**Os01g0610500 – Protein YIP in Oryza sativa [A0A9K3Y6N4]**

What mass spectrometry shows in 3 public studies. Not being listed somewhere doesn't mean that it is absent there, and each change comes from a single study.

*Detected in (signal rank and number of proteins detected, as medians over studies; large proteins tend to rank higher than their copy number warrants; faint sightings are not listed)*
seed; rank 1500 of 6000 (1 study)
leaf; rank 2100 of 7700 (2 studies, 2000 to 2200)
shoot (Oryza sativa with Rhizoctonia solani); rank 2400 of 4300 (1 study)
shoot; rank 2400 of 4300 (1 study)